16,17-EpDPE

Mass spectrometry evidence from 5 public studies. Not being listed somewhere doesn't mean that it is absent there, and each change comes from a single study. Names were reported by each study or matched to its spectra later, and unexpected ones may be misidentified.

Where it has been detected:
blood plasma (Homo sapiens): 2 studies
heart (Mus musculus): 1 study
lung (Mus musculus): 1 study
liver (Mus musculus): 1 study